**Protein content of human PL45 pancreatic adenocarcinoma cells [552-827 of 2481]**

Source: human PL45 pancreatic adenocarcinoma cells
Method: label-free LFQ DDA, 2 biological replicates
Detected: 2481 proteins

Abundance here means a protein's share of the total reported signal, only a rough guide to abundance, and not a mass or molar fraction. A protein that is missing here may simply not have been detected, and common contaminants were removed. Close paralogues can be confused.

CDH1 [P12830]: 280 ppm; HNRNPR [O43390]: 280 ppm; RPL19 [P84098]: 280 ppm; UQCRC2 [P22695]: 280 ppm; RSL1D1 [O76021]: 280 ppm; RPN2 [P04844]: 280 ppm; PRPS1 [P60891]: 280 ppm; RALY [Q9UKM9]: 280 ppm; USP14 [P54578]: 280 ppm; KIF5B [P33176]: 280 ppm; RNF213 [Q63HN8]: 280 ppm; SRP9 [P49458]: 280 ppm; LMAN2 [Q12907]: 270 ppm; IDH2 [P48735]: 270 ppm; DEK [P35659]: 270 ppm; FUBP3 [Q96I24]: 270 ppm; TMOD3 [Q9NYL9]: 270 ppm; ARCN1 [P48444]: 270 ppm; FH [P07954]: 270 ppm; DDX21 [Q9NR30]: 270 ppm.
PSMC5 [P62195]: 270 ppm; PLS3 [P13797]: 270 ppm; FAM3C [Q92520]: 270 ppm; MRPL12 [B4DLN1]: 270 ppm; PRPF8 [Q6P2Q9]: 270 ppm; EIF4B [P23588]: 270 ppm; UPF1 [Q92900]: 270 ppm; CBX3 [Q13185]: 270 ppm; ETF1 [P62495]: 270 ppm; DDOST [P39656]: 260 ppm; RPS26/RPS26P11 [P62854]: 260 ppm; RBM14 [Q96PK6]: 260 ppm; IARS2 [Q9NSE4]: 260 ppm; PXN [P49023]: 260 ppm; ARPC1B [O15143]: 260 ppm; CLTA [P09496]: 260 ppm; PRPF19 [Q9UMS4]: 260 ppm; DNAJB1 [P25685]: 260 ppm; ARF4 [P18085]: 260 ppm; CDC42 [P60953]: 260 ppm.
RPL29 [P47914]: 260 ppm; F3 [P13726]: 260 ppm; HNRNPUL1 [Q9BUJ2]: 260 ppm; H2AZ2/H2AZ1 [Q71UI9]: 260 ppm; TMED10 [P49755]: 250 ppm; NANS [Q9NR45]: 250 ppm; RPS17 [P08708]: 250 ppm; SORD [Q00796]: 250 ppm; PGD [P52209]: 250 ppm; CDV3 [Q9UKY7]: 250 ppm; CRYZ [Q08257]: 250 ppm; EIF3K [Q9UBQ5]: 250 ppm; SNU13 [P55769]: 250 ppm; SRSF7 [Q16629]: 250 ppm; UBAP2L [Q14157]: 250 ppm; ACADVL [P49748]: 250 ppm; RASA1 [P20936]: 250 ppm; SRP14 [P37108]: 250 ppm; YARS1 [P54577]: 250 ppm; ALDH9A1 [P49189]: 250 ppm.
JPT1 [Q9UK76]: 250 ppm; SNRNP70 [P08621]: 250 ppm; CDC37 [Q16543]: 250 ppm; SFXN1 [Q9H9B4]: 250 ppm; HNRNPH3 [P31942]: 250 ppm; HPRT1 [P00492]: 250 ppm; LGALS3BP [Q08380]: 240 ppm; DYNLL1 [P63167]: 240 ppm; EIF4A3 [P38919]: 240 ppm; PAFAH1B3 [Q15102]: 240 ppm; SNRNP200 [O75643]: 240 ppm; MYH14 [Q7Z406]: 240 ppm; CD2AP [Q9Y5K6]: 240 ppm; FHL2 [Q14192]: 240 ppm; RAB14 [P61106]: 240 ppm; CPNE3 [O75131]: 240 ppm; PFDN2 [Q9UHV9]: 240 ppm; HNRNPDL [O14979]: 240 ppm; RPS23 [P62266]: 240 ppm; SQOR [Q9Y6N5]: 240 ppm.
CNBP [P62633]: 240 ppm; ANP32B [Q92688]: 230 ppm; YWHAH [Q04917]: 230 ppm; EIF5 [P55010]: 230 ppm; SUMO1 [P63165]: 230 ppm; UBQLN1 [Q9UMX0]: 230 ppm; SSBP1 [Q04837]: 230 ppm; NMT1 [P30419]: 230 ppm; EPS8L2 [Q9H6S3]: 230 ppm; ALYREF [Q86V81]: 230 ppm; NSUN2 [Q08J23]: 230 ppm; PSMD1 [Q99460]: 230 ppm; DECR1 [Q16698]: 230 ppm; RPS29 [P62273]: 230 ppm; TXNDC12 [O95881]: 230 ppm; DSG2 [Q14126]: 230 ppm; SARNP [P82979]: 230 ppm; PDLIM7 [Q9NR12]: 230 ppm; LUC7L2 [Q9Y383]: 230 ppm; DLST [P36957]: 220 ppm.
RPS10/RPS10P5 [P46783]: 220 ppm; JPT2 [Q9H910]: 220 ppm; PSMC4 [P43686]: 220 ppm; BUB3 [O43684]: 220 ppm; VDAC3 [Q9Y277]: 220 ppm; RPL14 [P50914]: 220 ppm; EIF3J [O75822]: 220 ppm; DTYMK [P23919]: 220 ppm; GPRC5A [Q8NFJ5]: 220 ppm; GNPDA1 [P46926]: 220 ppm; RPL34 [P49207]: 220 ppm, detected in 1 of 2; TFG [Q92734]: 220 ppm; SUCLG2 [Q96I99]: 220 ppm; GSS [P48637]: 220 ppm; API5 [Q9BZZ5]: 220 ppm; SNAP23 [O00161]: 220 ppm; OAT [P04181]: 220 ppm; NUMA1 [Q14980]: 220 ppm; COX5B [P10606]: 220 ppm; QARS1 [P47897]: 220 ppm.
PUF60 [Q9UHX1]: 220 ppm; SF3A1 [Q15459]: 220 ppm; S100A16 [Q96FQ6]: 220 ppm; TES [Q9UGI8]: 210 ppm; ACSF2 [Q96CM8]: 210 ppm; UBE2K [P61086]: 210 ppm; ERP44 [Q9BS26]: 210 ppm; UGP2 [Q16851]: 210 ppm; RANBP2 [P49792]: 210 ppm; PSMC1 [P62191]: 210 ppm; RPLP1 [P05386]: 210 ppm; SRSF9 [Q13242]: 210 ppm; NOLC1 [Q14978]: 210 ppm; EIF3F [O00303]: 210 ppm; TRIP6 [Q15654]: 210 ppm; NUP93 [Q8N1F7]: 210 ppm; CNN2 [Q99439]: 210 ppm; EIF3H [O15372]: 210 ppm; ALDH18A1 [P54886]: 210 ppm; PGLS [O95336]: 210 ppm.
PDHB [P11177]: 210 ppm; LONP1 [P36776]: 210 ppm; ANP32E [Q9BTT0]: 210 ppm; NUDT21 [O43809]: 210 ppm; PDCD5 [O14737]: 200 ppm; SDHA [P31040]: 200 ppm; PACSIN2 [Q9UNF0]: 200 ppm; RAP1B/RAP1BL [P61224]: 200 ppm; ABCE1 [P61221]: 200 ppm; ELOC [Q15369]: 200 ppm; FDPS [P14324]: 200 ppm; AKR1B1 [P15121]: 200 ppm; GRPEL1 [Q9HAV7]: 200 ppm; ATXN2L [Q8WWM7]: 200 ppm; ADAR [P55265]: 200 ppm; NT5C2 [P49902]: 200 ppm; GLUD1/GLUD2 [P00367]: 200 ppm; EIF3G [O75821]: 200 ppm; CD44 [P16070]: 200 ppm; ATOX1 [O00244]: 200 ppm.
PPM1G [O15355]: 200 ppm; CHORDC1 [Q9UHD1]: 200 ppm; MAP2K2 [P36507]: 200 ppm; AIFM1 [O95831]: 200 ppm; ATP5F1C [P36542]: 190 ppm; EIF4G2 [P78344]: 190 ppm; EIF5B [O60841]: 190 ppm; RRBP1 [Q9P2E9]: 190 ppm; PSMD5 [Q16401]: 190 ppm; ITGA3 [P26006]: 190 ppm; CSRP1 [P21291]: 190 ppm; FARSA [Q9Y285]: 190 ppm; PFDN6 [O15212]: 190 ppm; ALDH7A1 [P49419]: 190 ppm; EIF3M [Q7L2H7]: 190 ppm; EGFR [P00533]: 190 ppm; SNRPA1 [P09661]: 190 ppm; SCRN1 [Q12765]: 190 ppm; SMC1A [Q14683]: 190 ppm; RCC2 [Q9P258]: 190 ppm.
BANF1 [O75531]: 190 ppm; OAS3 [Q9Y6K5]: 190 ppm; KPNA2 [P52292]: 190 ppm; RANGAP1 [P46060]: 190 ppm; CYC1 [P08574]: 190 ppm; NUDC [Q9Y266]: 190 ppm; MYL1/MYL3 [P05976]: 190 ppm; ZYX [Q15942]: 190 ppm; S100A13 [Q99584]: 180 ppm; PSMD12 [O00232]: 180 ppm; SMC3 [Q9UQE7]: 180 ppm; CSNK2A1/CSNK2A3 [P68400]: 180 ppm; PSMD4 [P55036]: 180 ppm; ACTR1A [P61163]: 180 ppm; PLAU [P00749]: 180 ppm; U2AF2 [P26368]: 180 ppm; EIF2A [Q9BY44]: 180 ppm; SNRPD1 [P62314]: 180 ppm; PRDX4 [Q13162]: 180 ppm; TOMM70 [O94826]: 180 ppm.
SLC25A6 [P12236]: 180 ppm; MCCC2 [Q9HCC0]: 180 ppm; C1QBP [Q07021]: 180 ppm; BSG [P35613]: 180 ppm; FEN1 [P39748]: 180 ppm; USP5 [P45974]: 180 ppm; ARPC2 [O15144]: 180 ppm; SRRM2 [Q9UQ35]: 180 ppm; XPO7 [Q9UIA9]: 180 ppm; GSR [P00390]: 180 ppm; TMED9 [Q9BVK6]: 180 ppm; RDX [P35241]: 180 ppm; PSMD3 [O43242]: 180 ppm; EIF3D [O15371]: 180 ppm; NIBAN2 [Q96TA1]: 170 ppm; TMX1 [Q9H3N1]: 170 ppm; FXR1 [P51114]: 170 ppm; ATL3 [Q6DD88]: 170 ppm; SLC25A13 [Q9UJS0]: 170 ppm; RPS15 [P62841]: 170 ppm, detected in 1 of 2.
VPS26A [O75436]: 170 ppm; MT2A/MT1M/MT1G [P02795]: 170 ppm, detected in 1 of 2; PGAM5 [Q96HS1]: 170 ppm; U2AF1 [Q01081]: 170 ppm; BZW1 [Q7L1Q6]: 170 ppm; DCTN2 [Q13561]: 170 ppm; CORO1B [Q9BR76]: 170 ppm; GNB1 [P62873]: 170 ppm; CMPK1 [P30085]: 170 ppm; CLINT1 [Q14677]: 170 ppm; RPL35A [P18077]: 170 ppm; PSME3 [P61289]: 170 ppm; SUB1 [P53999]: 170 ppm; TNKS1BP1 [Q9C0C2]: 170 ppm; TTLL12 [Q14166]: 170 ppm; BRIX1 [Q8TDN6]: 170 ppm; THBS1 [P07996]: 170 ppm; ARPC3 [O15145]: 160 ppm; PDCD6 [O75340]: 160 ppm; ASNS [P08243]: 160 ppm.
ATP5PD [O75947]: 160 ppm; PSMB2 [P49721]: 160 ppm; RTCB [Q9Y3I0]: 160 ppm; ITGA2 [P17301]: 160 ppm; MAT2A [P31153]: 160 ppm; CAVIN1 [Q6NZI2]: 160 ppm; VPS29 [Q9UBQ0]: 160 ppm; THRAP3 [Q9Y2W1]: 160 ppm; MRM1 [Q6IN84]: 160 ppm, detected in 1 of 2; PSMD6 [Q15008]: 160 ppm; NHERF1 [O14745]: 160 ppm; ARPC4 [P59998]: 160 ppm; SMC4 [Q9NTJ3]: 160 ppm; MT-CO2 [P00403]: 160 ppm; CBX5 [P45973]: 160 ppm; ACO1 [P21399]: 160 ppm; OCIAD2 [Q56VL3]: 160 ppm; APMAP [Q9HDC9]: 160 ppm; ECH1 [Q13011]: 160 ppm; NSF [P46459]: 160 ppm.
ATXN10 [Q9UBB4]: 160 ppm; DPP3 [Q9NY33]: 160 ppm; DNAJA1 [P31689]: 160 ppm; WARS1 [P23381]: 160 ppm; NAXE [Q8NCW5]: 160 ppm; PKP2 [Q99959]: 160 ppm; ICAM1 [P05362]: 160 ppm; LRRFIP1 [Q32MZ4]: 150 ppm; NUP205 [Q92621]: 150 ppm; UBE2L3 [P68036]: 150 ppm; EEF1A2 [Q05639]: 150 ppm, detected in 1 of 2; GLS [O94925]: 150 ppm; COX5A [P20674]: 150 ppm; ABHD11 [Q8NFV4]: 150 ppm; NDUFAB1 [O14561]: 150 ppm; EIF2AK2 [P19525]: 150 ppm.